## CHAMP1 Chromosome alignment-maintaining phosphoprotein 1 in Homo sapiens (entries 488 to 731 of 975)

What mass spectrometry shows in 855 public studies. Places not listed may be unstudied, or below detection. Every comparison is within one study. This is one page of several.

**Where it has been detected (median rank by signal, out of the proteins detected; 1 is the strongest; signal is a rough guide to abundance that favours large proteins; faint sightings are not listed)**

- prefrontal cortex [no. 4800 of 8500 (1 study)]
- RCC4 cells [no. 4200 of 6300 (1 study)]
- enteroids [no. 4300 of 6300 (1 study)]
- transplanted colon organoids [no. 4500 of 6700 (1 study)]
- hippocampal graft (Homo sapiens with Mus musculus) [no. 4800 of 7600 (1 study)]
- jejunal enteroids [no. 4600 of 6700 (1 study)]
- IMR-90 cells [no. 4800 of 7500 (1 study)]
- liver metastasis [no. 4700 of 7000 (1 study)]
- placenta barrier model [no. 5000 of 7200 (1 study)]
- iPSC-derived macrophages [no. 6300 of 9100 (1 study)]

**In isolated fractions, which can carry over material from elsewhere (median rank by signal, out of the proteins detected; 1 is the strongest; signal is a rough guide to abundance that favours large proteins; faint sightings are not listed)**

- HEK293 cells, chromatin [no. 240 of 4500 (1 study)]
- RPE1 cells, chromatin [no. 240 of 4600 (1 study)]
- Huh7 cells, nucleus [no. 280 of 4200 (1 study)]
- U2OS cells, chromatin [no. 350 of 3600 (2 studies, 180 to 520)]
- HEK293F cells, nucleus [no. 560 of 5100 (1 study)]
- fibroblasts, nucleus [no. 700 of 6600 (1 study)]
- fibroblasts, nucleus (Homo sapiens with Murine respirovirus) [no. 700 of 6600 (1 study)]
- U2OS cells, microtubule-enriched residue [no. 460 of 2800 (1 study)]
- SU-DHL-5 cells, chromatin [no. 560 of 3400 (1 study)]
- HL-60 cells, nucleus [no. 430 of 1900 (1 study)]
- fetal cortex cerebroids, soluble ECM fraction [no. 540 of 2800 (1 study)]
- ARH-77 cells, cell surface [no. 570 of 2500 (1 study)]
- HCT116 cells, nucleus [no. 600 of 2700 (1 study)]
- HEK293 cells, Sarkosyl-soluble fraction [no. 710 of 3300 (1 study)]
- AMO-1 cells, cell surface [no. 710 of 3000 (2 studies, 490 to 930)]
- RPE1 cells, DNA-protein cross-links [no. 610 of 2200 (1 study)]
- kidney organoids, extracellular matrix [no. 840 of 3500 (1 study)]
- KBM-7 cells, chromatin [no. 810 of 3200 (1 study)]
- U2OS cells, nucleus [no. 700 of 2300 (2 studies, 470 to 920)]
- RPMI 8226 cells, cell surface [no. 940 of 3400 (1 study)]
- naive pluripotent stem cells, chromatin [no. 1200 of 5600 (1 study)]
- BEAS-2B cells, nucleus [no. 1000 of 3600 (1 study)]
- BLaER1 cells, chromatin [no. 1400 of 4800 (1 study)]

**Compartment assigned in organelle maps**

- nucleus [NCI-H1975 cells, NCI-H2009 cells, U2OS cells, HEK293 cells, iNeurons]
- chromatin [U2OS cells, THP-1 cells, A549 cells]
- nucleus, including speckles [HCC827 cells, MCF7 cells, NCI-H322 cells, U251 cells]

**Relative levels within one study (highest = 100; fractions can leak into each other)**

- autonomic ganglia cancer cell lines 100, bone cancer cell lines 97, haematopoietic and lymphoid cancer cell lines 74, endometrium cancer cell lines 73, down to thyroid cancer cells 26
- HCC1187 cells 100, SK-BR-3 cells 72, BT-549 cells 66, HCC1569 cells 60, down to HCC1937 cells 49
- neural progenitor cells 100, cortical neurons 57, induced pluripotent stem cells 38
- embryoid bodies 100, induced pluripotent stem cells 68, foreskin fibroblasts 43
- embryoid bodies 100, embryonic stem cells 74, foreskin fibroblasts 50
- MM1 cells 100, SIG-M5 cells 91, RS4;11 cells 90, PL-21 cells 88, down to HL-60 cells 28
- A375 cells 100, RPMI-7951 cells 57, SH-4 cells 56, G-361 cells 55, down to SK-MEL-3 cells 48
- TT cells 100, KYSE-270 cells 70, SU.86.86 cells 61, COR-L24 cells 47
- induced pluripotent stem cells 100, iPSC-derived endothelial cells 22, HUVEC 13
- SK-N-AS cells 100, Jurkat cells 90, HEK293T cells 71, CAL-33 cells 36
- Hep3B cells 100, SNU-182 cells 77, PH5CH hepatocytes 70, SNU-387 cells 59, down to HLE cells 27
- SK-MEL-147 cells 100, LPS141 cells 99, Jurkat cells 88, SK-MEL-2 cells 70, down to NCI-H2030 cells 49
- Panc 10.05 cells 100, MIA PaCa-2 cells 85, AsPC-1 cells 71, PANC-1 cells 66, down to HPAC cells 56
- Hep3B cells 100, SNU-182 cells 77, PH5CH-LTm cells 76, PH5CM-LTb1 cells 71, down to HLE cells 27
- GIN8 cells 100, astrocytes 62, GIN28 cells 50, GIN31 cells 49
- A2780 cells 100, IGROV1 cells 87, OVSAHO cells 73, KURAMOCHI cells 69, down to JHOC-5 cells 41
- fractions of neural stem cells: nucleus 100, whole 28, cytosol 8
- fractions of HEK293T cells: whole 100, microsomes 45, SEC61b-positive ER membrane vesicles 43

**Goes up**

- SARS-CoV-2 infection vs mock — primary human brain astrocytes cultured from healthy cortical tissue — 1.3× (n=3)
- HIV-1 and SARS-CoV-2 co-infection vs mock — primary human brain astrocytes cultured from healthy cortical tissue — 1.4× (n=3)
- triple-negative breast tumor vs matched adjacent non-tumor tissue — surgically resected breast tissue from patients with triple-negative breast cancer — 1.5× (n=9)
- BT-549 triple-negative breast cancer cells vs non-tumorigenic MCF-10A cells — human BT-549 breast cancer cells vs human MCF-10A breast epithelial cells — 1.8× (n=9)
- day 25 vs day 0 of differentiation — human cerebral organoids derived from stem cells — 1.5× (n=4)
- embryoid bodies vs iPSCs — embryoid bodies differentiated from human hi12 iPSCs vs human hi12 induced pluripotent stem cells — 1.4× (n=3)
- embryoid body differentiation vs undifferentiated stem cells — embryoid bodies differentiated from human H9 embryonic stem cells vs human H9 embryonic stem cells — 1.3× (n=3)
- neoplastic parenchyma vs histologically healthy acinar parenchyma — microdissected parenchymal regions of pancreas from pancreatic ductal adenocarcinoma patients — 2.9× (n=9)
- cPDS vs untreated — human HEK293T cells — 1.6× (n=5)
- HNF4A DNA-binding domain deletion vs wild type, at day 9 — hepatic progenitor cells (day 9 of differentiation) derived from human embryonic stem cells — 2× (n=4)
- Torin2 (24 h) vs DMSO — human HMC3 microglial cells — 1.6× (n=3)
- iPSC 201B7 vs parental dermal fibroblasts — human induced pluripotent stem cells 201B7 vs human dermal fibroblasts HDF1388 in culture — 3× (n=3)
- day 7 of neuronal differentiation vs undifferentiated iPSCs — human KOLF2.1J iPSCs differentiated into neurons in culture — 1.6× (n=5)
- day 10 of neuronal differentiation vs undifferentiated iPSCs — human KOLF2.1J iPSCs differentiated into neurons in culture — 1.5× (n=5)
- hepatocellular carcinoma tumor vs adjacent non-tumor tissue — liver tissue from patients with hepatocellular carcinoma — 3.6× (n=124)
- A-83-01 vs no inhibitor, both with TGFb — human LX2 hepatic stellate cells — 1.5× (n=3)
- STARD7 shRNA knockdown vs control shRNA — human MCF7 breast cancer cells — 1.9× (n=3)
- MDA-MB-231 triple-negative breast cancer cells vs non-tumorigenic MCF-10A cells — human MDA-MB-231 breast cancer cells vs human MCF-10A breast epithelial cells — 1.6× (n=9)
- day 10 vs day 1 of differentiation, without IGF1 — primary human myotubes differentiated in culture from skeletal muscle myoblasts in serum-free medium — 1.8× (n=4)
- neural progenitor cells vs pluripotent stem cells — neural progenitor cells differentiated from human induced pluripotent stem cells vs human induced pluripotent stem cells — 2.7× (n=6)
- CREB knockdown vs control — human neuroblastoma cells — 1.9× (n=3)
- 5 uM brequinar (24 h) vs DMSO — human PaTu-8902 pancreatic cancer cells — 1.4× (n=3)

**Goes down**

- bleomycin (60 ug/mL, 72 h) vs DMSO control — human A549 lung adenocarcinoma cells — 1.8× (n=5)
- osteogenic induction for 14 days vs growth medium (day 0), mock control cells — human ASC/TERT1 adipose-derived mesenchymal stem cells carrying an empty vector — 1.5× (n=3)
- EBV infection (2 days) vs uninfected — primary B cells isolated from human peripheral blood and cultured — 1.5× (n=3)
- EBV infection (4 days) vs uninfected — primary B cells isolated from human peripheral blood and cultured — 1.3× (n=3)
- EBV infection (7 days) vs uninfected — primary B cells isolated from human peripheral blood and cultured — 1.3× (n=3)
- EBV infection (14 days) vs uninfected — primary B cells isolated from human peripheral blood and cultured — 1.4× (n=3)
- EBV infection (28 days) vs uninfected — primary B cells isolated from human peripheral blood and cultured — 1.4× (n=3)
- leukocyte adhesion deficiency vs healthy — purified blood neutrophil granulocytes from humans — 2.1× (n=3)
- day 120 vs day 0 of differentiation — human cerebral organoids derived from stem cells — 1.4× (n=4)
- differentiated cells vs stem cells — differentiated epithelial cells of human colon organoids grown in vitro vs stem cells of human colon organoids grown in vitro — 1.5× (n=3)
- neurons vs neural progenitor cells — cortical neurons differentiated from human induced pluripotent stem cells vs neural progenitor cells differentiated from human induced pluripotent stem cells — 1.8× (n=6)
- cortical organoids (BrainPhys medium) vs undifferentiated iPSCs — 10-week cortical organoids differentiated from human induced pluripotent stem cells vs human induced pluripotent stem cells (UCLiOO017-A-1 line) — 7.8× (n=3)
- rosiglitazone vs solvent control — adipocytes differentiated in culture from stromal vascular fraction cells of human subcutaneous adipose tissue — 2.5× (n=7)
- orthochromatic stage vs polychromatophilic stage — FACS-sorted erythroid cells from in vitro differentiation of human CD34+ hematopoietic stem and progenitor cells — 1.6× (n=4)
- Httex1 72Q vs Httex1 16Q — urea-soluble insoluble fraction of human HEK293 cells transfected with huntingtin exon 1 constructs — 1.9× (n=3)
- MG132 vs DMSO in cysteine-free medium — human HEK293T cells — 1.7× (n=4)
- dengue virus 2 infection vs mock, in empty-vector control cells — human Huh7.5 hepatoma cells transduced with lentivirus — 2.6× (n=5)
- Inflachromene (5 days) vs untreated — proliferative early-passage human IMR90 lung fibroblasts — 1.8× (n=3)
- iPSC-derived endothelial cells (day 21) vs undifferentiated iPSCs — human iPSC-derived endothelial cells vs human induced pluripotent stem cells — 3.8× (n=3)
- day 17 of differentiation vs day 0 — human induced pluripotent stem cells differentiated into keratinocytes in culture — 1.9× (n=5)
- day 17 of differentiation vs day 0 iPSCs — human Ff-I01 iPSCs differentiated into hepatocyte-like cells in 2D culture — 1.9× (n=2)
- day 21 of differentiation vs day 0 iPSCs — human Ff-I01 iPSCs differentiated into hepatocyte-like cells in 2D culture — 3.2× (n=3)
- apical-out suspension culture vs Matrigel culture, both in differentiation medium for 6 days — human jejunal enteroids derived from adult stem cells — 2.6× (n=4)
- ATP6V1E1 knockdown vs non-targeting control — lysosomes isolated by Lyso-IP from human K562 CRISPRi cells (total lysosomal extract) — 1.6× (n=3)
- MALAT1 knockdown vs negative control — human LM3 hepatocellular carcinoma cells — 1.7× (n=3)
- FGF2 (24 h) vs control — human MCF-7 breast cancer cells — 2.3× (n=3)
- FGF4 (24 h) vs control — human MCF-7 breast cancer cells — 2.3× (n=3)
- palbociclib (7 days) vs DMSO, in serum-containing medium — human MDA-MB-231 breast cancer cells — 1.7× (n=2)
- palbociclib (7 days) vs DMSO, serum-free medium for the last 24 h — human MDA-MB-231 breast cancer cells — 1.6× (n=3)
- radioresistant vs parental (radiosensitive) — human MDA-MB-231 triple-negative breast cancer cells — 2.3× (n=3)
- day 59 duct-like organoids vs day 13 pancreatic progenitors — pancreatic cells differentiated in vitro from human embryonic stem cell line HUES8 — 1.5× (n=3)
- day 8 vs day 0 of neuronal induction, 2D culture — human ReNcell neural stem cells differentiated into neurons — 1.4× (n=2)
- day 18 vs day 0 of neuronal induction, 2D culture — human ReNcell neural stem cells differentiated into neurons — 1.7× (n=2)
- day 18 vs day 0 of neuronal induction, 3D culture — human ReNcell neural stem cells differentiated into neurons — 1.6× (n=2)
- palbociclib alone (enlarged) vs palbociclib plus Torin1 for 6 days — human RPE1 cells arrested in G1 with palbociclib — 1.4× (n=3)
- enlarged cells vs contact-inhibited cells, both in palbociclib for 6 days — human RPE1 cells arrested in G1 with palbociclib — 1.3× (n=3)
- 10-fold excess cysteine vs complete medium (24 h) — human SKBR3 cells — 1.8× (n=3)
- MZ1-resistant vs parental — human SUM159 breast cancer cells — 2.4× (n=4)
- PMA-differentiated M0 macrophages vs undifferentiated THP-1 monocytes — PMA-differentiated human THP-1 macrophages vs human THP-1 cells — 1.8× (n=3)
- TBXT-inhibiting DARPin D4 vs control DARPin E3_5, both with non-targeting sgRNA — human UM-Chor1 chordoma cells expressing Cas9 — 1.6× (n=3)
- TBXT-inhibiting DARPin D4 vs control DARPin E3_5, both with IGFBP3 knockout — human UM-Chor1 chordoma cells expressing Cas9 — 1.7× (n=3)
- reconditioning with whole blood vs decellularized — tissue-engineered human veins — 1.3× (n=15)
- etoposide-resistant WERI-ETOR vs parental WERI-RB1 — human WERI-RB1 retinoblastoma cells — 1.9× (n=5)
- aging vs control — human WI-38 fibroblast cells — 1.9×

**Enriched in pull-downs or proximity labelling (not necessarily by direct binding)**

- ARNTL pull-down vs IgG, enzalutamide-resistant 42D cells — RIME pull-downs from human 42D enzalutamide-resistant prostate cancer cells — quantified only in ARNTL 42D (n=4)
- HA-SARS-CoV NSP6 pull-down vs control pull-down — anti-HA pull-downs from human A549 cells expressing HA-tagged viral proteins — quantified only in SARS NSP6 (n=4)
- HA-SARS-CoV-2 NSP6 pull-down vs control pull-down — anti-HA pull-downs from human A549 cells expressing HA-tagged viral proteins — quantified only in SARS2 NSP6 (n=4)
- BirA*-TLK2 pull-down vs BirA* alone — streptavidin pull-downs of biotinylated proteins from human AD-293 cells transiently expressing BirA* fusions, grown with biotin — 3.8× (n=9)
- GFP-ELOF1 pull-down vs GFP alone, after UV — GFP pull-downs from chromatin-enriched fractions of human cells — 2.1× (n=4)
- mutant GFP-ELOF1 pull-down vs GFP alone, untreated — GFP pull-downs from chromatin-enriched fractions of human cells — 2× (n=4)
- mutant GFP-ELOF1 pull-down vs GFP alone, after UV — GFP pull-downs from chromatin-enriched fractions of human cells — 3.8× (n=4)
- SpCas9-Flag pull-down vs negative control pull-down — anti-FLAG pull-downs from human DU145 cells — quantified only in SpCas9-Flag (n=3)
- RING1B pull-down vs IgG control, cycling cells — anti-RING1B pull-downs from human fibroblasts vs anti-IgG pull-downs from human fibroblasts — 2.4× (n=3)
- BirA*-GR pull-down vs BirA* alone, both with dexamethasone — BioID streptavidin pull-downs of BirA*-GR from human Flp-In T-REx 293 cells vs streptavidin pull-downs of BirA* control from human Flp-In T-REx 293 cells — 4.2× (n=2)
- SRBD1-HA pull-down vs parental cells without HA tag — anti-HA pull-downs from formaldehyde-crosslinked human HAP1 cells — 2.8× (n=4)
- EPOP L40A pull-down vs GFP alone — anti-FLAG pull-downs from human HEK293 cells stably expressing FLAG-HA-EPOP vs anti-FLAG pull-downs from human HEK293 cells stably expressing FLAG-HA-GFP — 8.2× (n=4)
- EPOP C-terminal mutant pull-down vs GFP alone — anti-FLAG pull-downs from human HEK293 cells stably expressing FLAG-HA-EPOP vs anti-FLAG pull-downs from human HEK293 cells stably expressing FLAG-HA-GFP — 8.2× (n=4)
- FAME immunoprecipitation vs negative control immunoprecipitation — immunoprecipitates from human HEK293 cells expressing mouse FAME — quantified only in FAME IP (n=6)
- BioID2-RPA3 pull-down vs parental cells without bait, untreated — streptavidin pull-downs of biotinylated proteins from human HEK293 Flp-In T-REx cells — quantified only in RPA3 untreated (n=3)
- EHMT2-BirA*Flag pull-down vs BirA*Flag alone — streptavidin pull-downs from human HEK293 cells — 16× (n=3)
- BirA*Flag-tLT330 pull-down vs BirA*Flag alone — streptavidin pull-downs from human HEK293 cells — 2.8× (n=3)
- anti-CCT3 IP vs mock IgG IP, nuclear fraction — pull-downs from the nuclear fraction of DSP-crosslinked human HEK293-F cells — quantified only in nucleus CCT3 (n=4)
- BmTyr with Cu labeling vs untransfected — human HEK293T cells, nucleus proximity-labeling samples — 7.2× (n=3)
- TurboID-FOXQ1 pull-down vs TurboID alone — streptavidin pull-downs from human HEK293T cells expressing TurboID, treated with biotin — 7.8× (n=4)
- TurboID-FOXI1 pull-down vs TurboID alone — streptavidin pull-downs from human 293T cells expressing TurboID — 11× (n=3)
- TurboID-FOXL1 pull-down vs TurboID alone — streptavidin pull-downs from human 293T cells expressing TurboID — 6.2× (n=3)
- TurboID-FOXN4 pull-down vs TurboID alone — streptavidin pull-downs from human 293T cells expressing TurboID — 6.8× (n=3)
- chromatosome (unmodified H1.2) pull-down vs empty beads — streptavidin-bead pull-downs from human HEK293T cell lysate — quantified only in chromatosome unmodified (n=3)
- with hydroxylamine vs without hydroxylamine — acyl-biotin exchange pull-downs from human HEK293T cells — 6.3× (n=2)
- ZNF746 miniTurbo pull-down (DMSO) vs NLS-miniTurbo control — streptavidin pull-downs of biotinylated proteins from human HEK293T cells expressing miniTurbo fusions — 2.2× (n=3)
- induced MC089-FLAG pull-down vs empty vector pull-down — anti-FLAG pull-downs from human HEK293T cells — quantified only in MC089 induced (n=4)
- VPS72 antibody IP vs GFP antibody IP — native mononucleosome chromatin immunoprecipitates from human HEK293T cells — 7.3× (n=2)
- MYB ChIP vs IgG ChIP, both DMSO-treated — ChIP pull-downs of crosslinked chromatin from human Jurkat cells — 4.3× (n=4)
- H3K9me3-targeted ProtA-Turbo vs IgG-targeted control — streptavidin pull-downs after antibody-targeted ProtA-Turbo biotinylation in human MCF7 cells — 8.3× (n=3)
- MAF short isoform-BioID2-HA pull-down vs myc-BioID2 alone — streptavidin pull-downs of biotinylated proteins from human MCF7 cells — 6.5× (n=2)
- IFNAR2-TurboID vs Lyn11-GFP-TurboID, no IFN-α2 — streptavidin pull-downs of biotinylated proteins from human MRC-5/hTERT lung fibroblasts expressing TurboID fusions — quantified only in IFNAR2 0 min (n=3)
- IFNAR2-TurboID vs Lyn11-GFP-TurboID, both with IFN-α2 for 20 min — streptavidin pull-downs of biotinylated proteins from human MRC-5/hTERT lung fibroblasts expressing TurboID fusions — quantified only in IFNAR2 20 min (n=3)
- IFNAR2-TurboID vs Lyn11-GFP-TurboID, both with IFN-α2 for 60 min — streptavidin pull-downs of biotinylated proteins from human MRC-5/hTERT lung fibroblasts expressing TurboID fusions — quantified only in IFNAR2 60 min (n=3)
- IRF9-TurboID vs TurboID-GFP, both with IFN-α2 for 120 min — streptavidin pull-downs of biotinylated proteins from human MRC-5/hTERT lung fibroblasts expressing TurboID fusions — 3.5× (n=3)
- anti-BAF155 pull-down vs rabbit IgG control — co-immunoprecipitations from nuclear fractions of human NCI-H660 cells — quantified only in BAF155 H660 (n=3)
- FOXA1-BioID vs GFP-BioID — streptavidin pull-downs of BioID fusions from human NCI-H660 cells — 9.7× (n=3)
- FOXA2-BioID vs GFP-BioID — streptavidin pull-downs of BioID fusions from human NCI-H660 cells — 18× (n=3)
- EZH2 ProtA-TurboID vs IgG control, after DMSO — human NCI-H69 small cell lung cancer cells — 2.6× (n=3)
- anti-PCGF6 pull-down vs rabbit IgG, DMSO-treated cells — RIME pull-downs from human OCI-Ly7 lymphoma cells — quantified only in PCGF6 DMSO (n=4)
- endocytosed biotinylated capture vs control capture, hypoxia — streptavidin pull-downs from patient-derived glioblastoma culture U3047MG — quantified only in Endocytosed hypoxia (n=3)
- XPC-GFP pull-down vs GFP-NLS pull-down, both UV-C irradiated — anti-GFP pull-downs from human U2OS (FRT) XPC-knockout cells expressing GFP-tagged proteins — 12× (n=4)
- PARP1-GFP pull-down vs GFP alone, both UV-C irradiated — anti-GFP pull-downs from human U2OS (FRT) cells expressing GFP-tagged proteins — 3.7× (n=4)
- GFP-PARP2 pull-down vs GFP alone, both UV-C irradiated — anti-GFP pull-downs from human U2OS (FRT) cells expressing GFP-tagged proteins — 2.1× (n=4)
- EdU-labelled nascent chromatin capture vs no-EdU control — EdU-labelled nascent chromatin captured by iPOC from human U2OS cells — 2.9× (n=6)
- H3K9me3-targeted ProtA-Turbo vs IgG-targeted control — streptavidin pull-downs after antibody-targeted ProtA-Turbo biotinylation in human U937 cells — 18× (n=3)
- SUMO2/3 pull-down vs IgG control pull-down, vehicle-treated — RIME chromatin pull-downs from human VCaP cells — quantified only in SUMO DMSO vehicle (n=3)

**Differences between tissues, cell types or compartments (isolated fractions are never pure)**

- CAF secretome vs colorectal cancer cell secretome — Homo sapiens culture medium — 1.7× lower (n=9)
- nucleus vs cytosol, resting cells — Homo sapiens CD4+ T cells — 5.5× higher (n=3)
- nucleus vs cytoplasm in mock-infected cells — Homo sapiens cultured cells — 57× higher (n=4)
- cultured fibroblasts vs cultured keratinocytes — Homo sapiens — 2.9× higher (n=5)
- fibroblasts vs iPSCs — Homo sapiens — 1.6× lower (n=3)
- foreskin fibroblasts vs H9 embryonic stem cells — Homo sapiens — 1.5× lower (n=3)
- foreskin fibroblasts vs HS980 embryonic stem cells — Homo sapiens — 1.5× lower (n=3)
- nuclear vs cytoplasmic fraction, mock-infected — Homo sapiens foreskin fibroblasts — 8.6× higher (n=3)
- nuclear fraction vs cytoplasmic fraction — Homo sapiens HEK293F cells — 9.9× higher (n=4)
- microsomes vs cell lysate — human HEK293T cells expressing cleavable epitope-tagged REEP5 — 1.6× lower (n=3)
- microsomes vs cell lysate — human HEK293T cells expressing cleavable epitope-tagged SEC61b — 2.1× lower (n=3)
- HLE cells vs PH5CH hepatocytes — Homo sapiens — 2.2× lower (n=3)
- HUVECs vs iPSCs — Homo sapiens — 5.8× lower (n=3)
- neurites vs somata, wild-type ZNF804A — Homo sapiens iPSC-derived cortical neurons — 2.9× lower (n=5)
- KURAMOCHI vs NIHOVCAR3 cells — Homo sapiens — 1.6× higher (n=6)
- CD44-negative GLAST-negative oligodendrocyte-like cells vs CD44-positive GLAST-positive astrocyte-like cells — sorted cells of the IDH1-mutant astrocytoma-derived line LGG275 after growth factor withdrawal — 1.8× higher (n=3)
- liver sinusoidal endothelial cells vs hepatocytes — Homo sapiens — 3× higher (n=3)
- nucleus vs whole cell input — human neural stem cells — 3× higher (n=4)
- nucleus vs cytosol — human neural stem cells — 9.9× higher (n=4)
- RKO cells vs iPSCs — Homo sapiens — 1.4× lower (n=3)

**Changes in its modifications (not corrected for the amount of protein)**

- K116 acetylation (Q96JM3): HDAC3 knockout with catalytically inactive HDAC3 vs wild type — human HAP1 cells — 1.4× higher (n=3)
- K198 acetylation (Q96JM3): MS-275 (3 µM, 24 h) vs untreated — human HAP1 cells — 1.3× lower (n=3)
- K335 acetylation (Q96JM3): HDAC3 knockout with catalytically inactive HDAC3 vs wild type — human HAP1 cells — 1.4× higher (n=3)
- K490 acetylation (Q96JM3): HDAC3 knockout with catalytically inactive HDAC3 vs wild type — human HAP1 cells — 1.4× higher (n=3)
- K617 acetylation (Q96JM3): MS-275 (3 µM, 24 h) vs untreated — human HAP1 cells — 1.3× higher (n=3)
- K617 acetylation (Q96JM3): HDAC3 knockout with catalytically inactive HDAC3 vs wild type — human HAP1 cells — 1.7× higher (n=3)
- K766 acetylation (Q96JM3): MS-275 (3 µM, 24 h) vs untreated — human HAP1 cells — 1.4× higher (n=3)
- S108 phosphorylation (Q96JM3): 30 min anti-IgM stimulation vs unstimulated, both with DMSO solvent — human BL-2 Burkitt lymphoma cells — 1.5× higher (n=2)
- S108 phosphorylation (Q96JM3): 10% serum (10 min) vs untreated — human cardiac myocytes (HCM) in culture — 1.7× higher (n=4)
- S108 phosphorylation (Q96JM3): 2 µM rosiglitazone vs solvent control — differentiated human SGBS adipocytes at day 12 — 1.9× higher (n=4)
- S108 phosphorylation (Q96JM3): SCF (30 min) vs untreated — human skin-derived mast cells cultured from skin — 1.8× higher (n=3)
- S108 phosphorylation (Q96JM3): SCF (30 min) vs untreated — human skin-derived mast cells cultured from foreskin tissue — 1.8× higher (n=3)
- S131 phosphorylation (Q96JM3): additional 10% serum (10 min) vs untreated — human SU-DHL-4 cells — 7.6× higher (n=4)
- S142 phosphorylation (Q96JM3): CT45 siRNA vs control siRNA, carboplatin — human 59M ovarian cancer cells — 4.6× lower (n=4)
- S142 phosphorylation (Q96JM3): Humanin (200 nM, 12 h) vs untreated — patient-derived glioblastoma stem-like cells grown in culture — 5.7× lower (n=3)
- S142 phosphorylation (Q96JM3): FGF4 (1 h) vs untreated — human MCF-7 breast cancer cells — 3× lower (n=3)
- S142 phosphorylation (Q96JM3): 10% serum (10 min) vs untreated — human ML-1 cells — 1.5× lower (n=4)
- S145 phosphorylation (Q96JM3): CT45 siRNA vs control siRNA, carboplatin — human 59M ovarian cancer cells — 2.6× lower (n=4)
- S145 phosphorylation (Q96JM3): cisplatin for 24 h vs untreated, V5 control cells — human OVCAR5 ovarian cancer cells — 1.8× lower (n=4)
- S145 phosphorylation (Q96JM3): cisplatin for 24 h vs untreated, V5-CT45 cells — human OVCAR5 ovarian cancer cells — 1.9× lower (n=4)
- S145 phosphorylation (Q96JM3): 4 days vs 0 min of differentiation — human pluripotent stem cells differentiating into cerebral organoids — 2.3× higher (n=4)
- S145 phosphorylation (Q96JM3): 8 days vs 0 min of differentiation — human pluripotent stem cells differentiating into cerebral organoids — 1.9× higher (n=4)
- S145 phosphorylation (Q96JM3): 10 µM ALGERNON (72 h) vs untreated — human U251 glioblastoma cells — 1.7× lower (n=4)
- S145 and/or T152 phosphorylation (Q96JM3): 30 min anti-IgM stimulation vs unstimulated, both with DMSO solvent — human BL-2 Burkitt lymphoma cells — 1.7× higher (n=2)
- S173 phosphorylation (Q96JM3): 10% serum (10 min) vs untreated — human cardiac myocytes (HCM) in culture — 1.6× higher (n=4)
- S173 phosphorylation (Q96JM3): cisplatin for 24 h vs untreated, V5 control cells — human OVCAR5 ovarian cancer cells — 1.7× lower (n=4)
- S173 phosphorylation (Q96JM3): 4 days vs 0 min of differentiation — human pluripotent stem cells differentiating into cerebral organoids — 1.4× higher (n=4)
- S173 phosphorylation (Q96JM3): 10 µM ALGERNON (72 h) vs untreated — human U251 glioblastoma cells — 2.4× lower (n=4)
- S184 phosphorylation (Q96JM3): MRTX1257 (24 h) vs DMSO — human MIA PaCa-2 pancreatic cancer cells — 1.3× lower (n=4)
- S184 phosphorylation (Q96JM3): cisplatin for 24 h vs untreated, V5-CT45 cells — human OVCAR5 ovarian cancer cells — 8.1× lower (n=4)
- S184 phosphorylation (Q96JM3): 4 days vs 0 min of differentiation — human pluripotent stem cells differentiating into cerebral organoids — 1.4× higher (n=4)
- S196 phosphorylation (Q96JM3): 10% serum (10 min) vs untreated — human MIA PaCa-2 cells — 4.1× higher (n=4)
- S196 phosphorylation (Q96JM3): copanlisib (24 h) vs vehicle control (24 h) — human pancreatic ductal adenocarcinoma cells — 2× lower (n=3)
- S204 phosphorylation (Q96JM3): MRTX1257 (24 h) vs DMSO — human NCI-H358 lung cancer cells — 1.6× higher (n=4)
- S204 phosphorylation (Q96JM3): MRTX1257 (24 h) vs DMSO — human MIA PaCa-2 pancreatic cancer cells — 1.4× higher (n=4)
- S204 phosphorylation (Q96JM3): cisplatin for 24 h vs untreated, V5 control cells — human OVCAR5 ovarian cancer cells — 2× higher (n=4)
- S204 phosphorylation (Q96JM3): cisplatin for 24 h vs untreated, V5-CT45 cells — human OVCAR5 ovarian cancer cells — 2.1× higher (n=4)
- S204 phosphorylation (Q96JM3): USP7 inhibitor (2 h) vs untreated — human retinal pigment epithelial cells — 1.5× lower (n=3)
- S204 phosphorylation (Q96JM3): USP7 inhibitor (4 h) vs untreated — human retinal pigment epithelial cells — 1.4× lower (n=2)
- S204 phosphorylation (Q96JM3): okadaic acid vs untreated — human retinal pigment epithelial cells — 1.4× lower (n=3)
- S204 phosphorylation (Q96JM3): 4 days vs 0 min of differentiation — human pluripotent stem cells differentiating into cerebral organoids — 1.5× higher (n=4)
- S204 phosphorylation (Q96JM3): 8 days vs 0 min of differentiation — human pluripotent stem cells differentiating into cerebral organoids — 1.5× higher (n=4)
- S204 phosphorylation (Q96JM3): MRTX1257 (72 h) vs DMSO — human SW837 colorectal cancer cells — 1.4× higher (n=4)
- S204 and/or S214 phosphorylation (Q96JM3): overnight delay vs direct processing, both snap-frozen — mononuclear cells from acute myeloid leukemia patient blood, snap-frozen — 1.9× lower (n=2)
- S214 phosphorylation (Q96JM3): bFGF (50 ng/ml, 5 min) vs PBS, both with DMSO pretreatment — human D425 medulloblastoma cells — 1.3× lower (n=3)
- S214 phosphorylation (Q96JM3): cisplatin for 24 h vs untreated, V5 control cells — human OVCAR5 ovarian cancer cells — 2.2× higher (n=4)
- S214 phosphorylation (Q96JM3): cisplatin for 24 h vs untreated, V5-CT45 cells — human OVCAR5 ovarian cancer cells — 2.4× higher (n=4)
- S214 phosphorylation (Q96JM3): USP7 inhibitor (2 h) vs untreated — human retinal pigment epithelial cells — 1.5× lower (n=3)
- S214 phosphorylation (Q96JM3): USP7 inhibitor (4 h) vs untreated — human retinal pigment epithelial cells — 1.4× lower (n=2)
- S214 phosphorylation (Q96JM3): okadaic acid vs untreated — human retinal pigment epithelial cells — 1.3× lower (n=3)
- S214 phosphorylation (Q96JM3): lipid-tethered Siglec-9 glycopolypeptide vs vehicle, both with LPS for 5 min — CMAS knockout THP-1 macrophages stimulated with LPS — 1.3× higher (n=3)
- S217 phosphorylation (Q96JM3): carboplatin vs untreated, control siRNA — human 59M ovarian cancer cells — 2.2× lower (n=4)
- S223 phosphorylation (Q96JM3): 30 min anti-IgM stimulation vs unstimulated, both with DMSO solvent — human BL-2 Burkitt lymphoma cells — 1.4× lower (n=2)
- S223 phosphorylation (Q96JM3): vvDD-IL2 vaccinia virus infection vs mock — human PANC-1 pancreatic carcinoma cells — 1.3× lower (n=4)
- S223 phosphorylation (Q96JM3): LB-100 (4 µM, 12 h) vs untreated — human SW-480 colorectal adenocarcinoma cells — 3.2× higher (n=4)
- S264 phosphorylation (Q96JM3): 10% serum (10 min) vs untreated — human DLD-1 cells — 1.7× lower (n=4)
- S275 phosphorylation (Q96JM3): CT45 siRNA vs control siRNA, untreated — human 59M ovarian cancer cells — 1.7× lower (n=4)